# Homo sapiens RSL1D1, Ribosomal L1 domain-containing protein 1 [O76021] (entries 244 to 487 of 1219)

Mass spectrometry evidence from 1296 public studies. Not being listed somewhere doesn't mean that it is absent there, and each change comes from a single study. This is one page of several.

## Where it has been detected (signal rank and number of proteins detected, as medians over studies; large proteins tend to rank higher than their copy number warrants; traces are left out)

MOLM-13 cells: #550 of 4800 (4 studies, 390 to 1100)
AML cells: #610 of 5800 (4 studies, 550 to 920)
LS1034 cells: #710 of 7900 (1 study)
SK-N-BE(2)-C cells: #550 of 4700 (1 study)
AC16 cells (Homo sapiens with Severe acute respiratory syndrome coronavirus 2): #530 of 4400 (1 study)
CHLA-266 cells: #420 of 2700 (1 study)
THP-1 cells (Homo sapiens with Semliki Forest virus): #560 of 4900 (1 study)
NUGC cells: #380 of 2200 (1 study)
ES-2 cells: #560 of 4800 (1 study)
TEX cells: #660 of 6800 (1 study)
Ewing sarcoma cells: #690 of 7300 (1 study)
colorectal cancer organoids: #640 of 6300 (2 studies, 510 to 780)
MCF10A cells: #480 of 3400 (11 studies, middle half 350 to 520)
pelvis bone marrow: #600 of 5500 (1 study)
SH-SY5Y cells: #690 of 7100 (15 studies, middle half 440 to 820)
neuroblastoma cells: #420 of 2700 (2 studies, 270 to 580)
IGROV1 cells: #590 of 5200 (1 study)
Merkel cell carcinoma xenograft tumor (Homo sapiens with Mus musculus): #840 of 11000 (1 study)
dermal microvascular endothelial cells: #670 of 6700 (2 studies, 620 to 710)
A431/CCKBR cells: #490 of 3500 (1 study)
A1847 cells: #540 of 4400 (1 study)
Patu-T cells: #430 of 2800 (1 study)
A-498 cells: #600 of 5300 (2 studies, 540 to 670)
ACHN cells: #480 of 3400 (1 study)
cholangiocytes: #720 of 7500 (1 study)
stem cell-derived cerebral organoids: #620 of 5600 (1 study)
SK-BR-3 cells: #620 of 5600 (3 studies, 250 to 840)
pericytes (Homo sapiens with Human immunodeficiency virus 1 with Severe acute respiratory syndrome coronavirus 2): #670 of 6500 (1 study)
gastric tumor tissue immune cells: #340 of 1600 (1 study)
epidermal keratinocytes: #490 of 3400 (2 studies)
blastocyst: #640 of 5800 (1 study)
SW48 cells: #490 of 3400 (1 study)
low-grade serous ovarian cancer cells: #490 of 3400 (1 study)
MM.1S cells: #640 of 5600 (8 studies, middle half 500 to 890)
MNT-1 cells: #650 of 5800 (2 studies, 600 to 690)
Jurkat cells: #680 of 6200 (17 studies, middle half 510 to 1100)
PNT1A cells: #630 of 5300 (1 study)
liver endothelial cells: #790 of 8400 (1 study)
K029A cells: #700 of 6600 (1 study)
HEL cells: #640 of 5500 (1 study)
ECRF24 cells: #500 of 3300 (1 study)
WM-266-4 cells: #430 of 2500 (1 study)
A549-ACE2 cells: #660 of 5700 (3 studies, 430 to 750)
COR-L24 cells: #810 of 8500 (1 study)
VCaP cells: #690 of 6300 (2 studies, 470 to 920)
2102Ep cells: #500 of 3200 (1 study)
HEK293A cells: #580 of 4400 (1 study)
A549-ACE2 cells (Homo sapiens with Severe acute respiratory syndrome coronavirus 2): #660 of 5700 (3 studies, 440 to 700)
Panc-1 cells: #660 of 5600 (8 studies, middle half 600 to 830)
hCMEC/D3 cells: #660 of 5500 (2 studies, 630 to 680)
SET-2 cells: #680 of 5900 (1 study)
cardiac endothelial cells: #820 of 8400 (1 study)
THP-1 cells: #600 of 4400 (19 studies, middle half 410 to 760)
umbilical vein endothelial cells: #650 of 5400 (5 studies, 480 to 1100)
HFF-1 cells (Homo sapiens with Human betaherpesvirus 5): #640 of 5100 (1 study)
Burkitt lymphoma tumor: #620 of 4900 (1 study)
OE33 cells: #610 of 4600 (2 studies, 340 to 870)
iPSC-derived endothelial cells: #740 of 6700 (1 study)
N/TERT keratinocytes: #620 of 4700 (1 study)
blood outgrowth endothelial cells: #830 of 8300 (1 study)
pancreatic stellate cells: #590 of 4200 (1 study)
GAMG cells: #760 of 7000 (2 studies, 610 to 910)
HUVEC-CS cells: #700 of 5900 (1 study)
EA.hy926 cells: #810 of 7900 (2 studies, 430 to 1200)
THP-1 macrophages (Homo sapiens with Vaccinia virus): #780 of 7200 (1 study)
RPE1 cells: #510 of 3000 (5 studies, 320 to 990)
MCF7 cells: #600 of 4200 (35 studies, middle half 320 to 750)
intrahepatic cholangiocarcinoma cell lines: #480 of 2700 (1 study)
H4 cells: #660 of 5100 (1 study)
mesenchymal stem cells: #640 of 4800 (4 studies, 440 to 1300)
HUVEC: #740 of 6300 (6 studies, 300 to 1000)
bone marrow mesenchymal progenitor cells: #550 of 3500 (1 study)
foreskin fibroblasts: #670 of 5100 (2 studies, 430 to 910)
iPSC-derived neuronal cells: #820 of 7600 (1 study)
endothelial cells: #490 of 2700 (2 studies, 410 to 560)
Huh7 cells (Homo sapiens with SARS coronavirus): #760 of 6500 (1 study)
A549-ACE2 cells (Homo sapiens with Severe acute respiratory syndrome-related coronavirus): #720 of 5700 (1 study)
NB4 cells: #660 of 4900 (2 studies, 530 to 800)
gastric tumor tissue: #370 of 1500 (1 study)
intracellular in epithelial cells (Pseudomonas aeruginosa with Homo sapiens): #620 of 4200 (1 study)
C1R cells: #450 of 2200 (1 study)
triple-negative breast cancer cells: #460 of 2300 (1 study)
ChiPS4 cells: #600 of 3900 (1 study)
vertebra bone marrow: #710 of 5400 (1 study)
MRC-5 cells: #660 of 4700 (2 studies, 480 to 840)
NBL-S cells: #600 of 3900 (1 study)
neural stem cells: #890 of 8400 (2 studies, 540 to 1200)
Kasumi-1 cells: #650 of 4500 (3 studies, 250 to 1200)
SQ20B cells: #560 of 3200 (1 study)
OVCAR-8 cells: #760 of 6000 (3 studies, 240 to 780)
EGI-1 cells: #750 of 5800 (1 study)
OPM-2 cells: #880 of 8100 (1 study)
NLF cells: #590 of 3600 (1 study)
WPMY-1 cells: #540 of 3100 (1 study)
fibroblasts (Homo sapiens with Murine respirovirus): #840 of 7300 (1 study)
HaCaT cells: #490 of 2500 (9 studies, middle half 450 to 600)
Caki-1 cells: #460 of 2200 (3 studies, 460 to 1000)
astrocytes (Homo sapiens with Human immunodeficiency virus 1 with Severe acute respiratory syndrome coronavirus 2): #740 of 5600 (1 study)
limbal epithelial stem cells: #640 of 4100 (1 study)
SCC-25 cells: #570 of 3300 (1 study)
fibroblasts: #760 of 5700 (6 studies, 440 to 1100)
UPMD2 cells: #560 of 3200 (1 study)
A431 cells: #790 of 6200 (4 studies, 220 to 1400)
THP-1 macrophages: #690 of 4800 (9 studies, middle half 610 to 820)
renal proximal tubular epithelial cells: #870 of 7500 (1 study)
HFFF2 cells (Homo sapiens with Human betaherpesvirus 5): #830 of 6800 (1 study)
naive T cells: #740 of 5400 (1 study)
Ramos cells: #680 of 4500 (5 studies, 230 to 1300)
SK-HEP-1 cells: #610 of 3600 (1 study)
NCI-H1568 cells: #860 of 7200 (1 study)
A549 cells (Homo sapiens with Influenza B virus): #740 of 5300 (1 study)
diffuse intrinsic pontine glioma cells: #520 of 2600 (1 study)
glioma stem cells: #860 of 7000 (3 studies, 820 to 960)
Hs 578T cells: #770 of 5600 (2 studies, 320 to 1200)
MDA-MB-231 cells: #670 of 4300 (36 studies, middle half 490 to 1000)
naive pluripotent stem cells: #670 of 4300 (1 study)
P12-ICHIKAWA cells: #600 of 3300 (1 study)
bladder cancer cell lines: #730 of 4900 (1 study)
ACH-3P cells: #530 of 2600 (1 study)
CD8+ CAR-T cells: #840 of 6400 (1 study)
medulloblastoma tumor: #960 of 8300 (1 study)
iPSC-derived astrocytes: #870 of 6800 (4 studies, 650 to 1300)
iPSC-derived astrocytes (Homo sapiens with JC polyomavirus): #920 of 7600 (1 study)
AsPC-1 cells: #670 of 4000 (3 studies, 640 to 800)
renal proximal tubular epithelial cells (Homo sapiens with BK polyomavirus): #920 of 7500 (1 study)
iPSC-derived cardiomyocytes: #820 of 6000 (7 studies, 430 to 1500)
cancer-associated fibroblasts: #870 of 6700 (2 studies, 850 to 890)
HK-2 cells (Homo sapiens with Severe acute respiratory syndrome coronavirus 2): #700 of 4300 (1 study)
NT2-D1 cells: #740 of 4800 (1 study)
NT2 cells: #830 of 6100 (2 studies, 460 to 1200)
H1944 cells: #550 of 2700 (1 study)
MOLT-16 cells: #620 of 3400 (1 study)
JSQ-3 cells: #610 of 3300 (1 study)
astrocytes (Homo sapiens with Severe acute respiratory syndrome coronavirus 2): #800 of 5600 (1 study)
patient-derived tumoroids: #880 of 6600 (1 study)
HCCLM3 cells: #820 of 5800 (1 study)
LNCaP cells: #760 of 5000 (8 studies, middle half 490 to 820)
HPDE cells: #540 of 2500 (1 study)
leukemic stem/progenitor cells: #970 of 7800 (1 study)
IMR-32 cells: #620 of 3200 (1 study)
SUIT-2 cells: #530 of 2300 (2 studies, 500 to 550)
osteosarcoma cells: #930 of 7100 (1 study)
lentoid bodies: #1000 of 8700 (1 study)
ovarian tumor: #950 of 7300 (3 studies, 580 to 1200)
OECM-1 cells: #910 of 6700 (1 study)
CCRF-CEM cells: #670 of 3600 (1 study)
epithelial cells: #590 of 2900 (1 study)
PL45 cells: #560 of 2500 (1 study)
143B cells: #750 of 4500 (1 study)
SGBS preadipocytes: #570 of 2600 (1 study)
mobilized peripheral blood CD34+ cells: #1000 of 8300 (1 study)
iPSC-derived myoblasts: #860 of 5700 (1 study)
HSC-6 cells: #640 of 3200 (1 study)
PEER cells: #660 of 3400 (1 study)
Huh1 cells: #870 of 5900 (2 studies, 680 to 1100)
LM2 cells: #980 of 7400 (1 study)
metastatic pancreatic ductal adenocarcinoma tumor: #960 of 7000 (1 study)
LGG275 astrocytoma cells: #830 of 5300 (1 study)
MAST109 cells: #1100 of 8700 (1 study)
WM239A cells: #970 of 7200 (1 study)
Caki-2 cells: #660 of 3300 (1 study)
SK-OV-3 cells: #760 of 4400 (4 studies, 520 to 1200)
NCI-H838 cells: #640 of 3100 (1 study)
NCI-H292 cells: #520 of 2000 (1 study)
enteroids: #920 of 6300 (1 study)
activated CD4+ T cells: #680 of 3400 (1 study)
MO3.13 cells: #500 of 1800 (4 studies, 100 to 1200)
MKN cells: #550 of 2200 (1 study)
NIH:OVCAR-3 cells: #820 of 4900 (1 study)
aortic endothelial cells: #920 of 6100 (2 studies, 600 to 1200)
bone marrow mesenchymal stem cells: #880 of 5500 (2 studies, 710 to 1000)
OCI cells: #640 of 2900 (1 study)
brainstem organoids: #650 of 3000 (1 study)
UPMM3 cells: #680 of 3200 (1 study)
BT-549 cells: #920 of 5900 (4 studies, 810 to 1400)
Ishikawa cells: #870 of 5400 (2 studies, 320 to 1400)
SW1463 cells: #1100 of 8600 (1 study)
hTERT RPE-1 cells: #1000 of 7100 (3 studies, 680 to 1500)
induced regulatory T cells: #710 of 3500 (1 study)
CD34+ bone marrow cells: #770 of 4100 (1 study)
double-positive cells: #910 of 5800 (1 study)
3D bone model: #700 of 3300 (1 study)
myospheres: #600 of 2500 (1 study)
jejunal enteroids: #1000 of 6700 (1 study)
HCC38 cells: #380 of 960 (1 study)
organotypic epidermis: #1000 of 6700 (1 study)
giant cell tumor of bone cells: #1000 of 7000 (1 study)
NCI-H660 cells: #1200 of 9500 (1 study)
pancreatic ductal adenocarcinoma cells: #470 of 1400 (1 study)
Huh7 xenograft tumor (Homo sapiens with Mus musculus): #820 of 4400 (1 study)
CD3+ T cells: #700 of 3100 (1 study)
MKL-1 cells (Homo sapiens with Merkel cell polyomavirus): #790 of 3900 (1 study)
liver metastasis: #1100 of 7000 (1 study)
SCaBER cells: #930 of 5400 (1 study)
neurons: #970 of 5800 (1 study)
lymphoblastoid cells: #770 of 3600 (2 studies, 660 to 880)
SUIT-2.028 cells: #540 of 1700 (1 study)
T47D cells: #890 of 4800 (7 studies, 470 to 1700)
HEK293T cells (Homo sapiens with Human immunodeficiency virus 2): #370 of 820 (1 study)
LN-18 cells: #630 of 2300 (1 study)
HFFF2 cells: #1100 of 6700 (1 study)
T24 cells: #880 of 4400 (4 studies, 460 to 1100)
naive B cells: #770 of 3300 (2 studies, 600 to 930)
T cells: #870 of 4200 (6 studies, 430 to 1600)
92-1 cells: #730 of 2900 (1 study)
SUP-T1 cells: #700 of 2700 (2 studies, 660 to 750)
colorectal adenoma: #980 of 5200 (2 studies, 920 to 1000)
kidney organoids: #850 of 3800 (2 studies, 260 to 1400)
microglia: #1200 of 7200 (1 study)
cerebral organoids: #1100 of 6100 (7 studies, 760 to 2500)
C-33 A cells: #510 of 1400 (1 study)
astrocytes: #960 of 4800 (2 studies, 780 to 1100)
HCC827 cells: #930 of 4500 (2 studies, 520 to 1300)
1411H cells: #630 of 2100 (1 study)
placenta barrier model: #1200 of 7000 (1 study)
skeletal muscle myotubes: #810 of 3400 (2 studies, 700 to 920)
HFE cells: #570 of 1700 (1 study)
endothelial colony forming cells: #1300 of 8300 (1 study)
CD8+ T cells: #720 of 2600 (3 studies, 490 to 720)
memory T cells: #1000 of 5500 (1 study)
trophoblast stem cells: #1000 of 5200 (2 studies, 670 to 1400)
DAOY cells: #1100 of 5900 (2 studies, 510 to 1700)
intermediate monocytes: #920 of 4100 (1 study)
acute myeloid leukemia cells: #940 of 4300 (1 study)
amniotic fluid cells: #750 of 2700 (1 study)
pancreatic neuroendocrine neoplasm: #1200 of 7000 (1 study)
adipose-derived stem cells: #810 of 3100 (1 study)
Mast97 cells: #1400 of 8700 (1 study)
BT-474 cells: #1100 of 5800 (4 studies, 530 to 1800)
UMRC-2 cells: #720 of 2400 (1 study)
trophectoderm stem cells: #810 of 3000 (1 study)
keratinocytes: #950 of 4200 (5 studies, 460 to 2200)
CHME3 cells: #910 of 3800 (1 study)
urothelial tumor cells: #900 of 3700 (1 study)
ventricular zone: #760 of 2600 (1 study)
OVSAHO cells: #1000 of 5000 (1 study)
HFF-1 cells: #1000 of 4700 (4 studies, 680 to 1900)
pancreas: #1100 of 5400 (4 studies, 820 to 2000)
HPAF-II cells: #880 of 3400 (2 studies, 470 to 1300)
skin fibroblasts: #1000 of 4400 (7 studies, 620 to 4900)
HSB-2 cells: #870 of 3300 (1 study)
NCI-H1650 cells: #870 of 3300 (1 study)
esophagus: #1000 of 4600 (4 studies, 550 to 1700)
HPB-ALL cells: #860 of 3200 (1 study)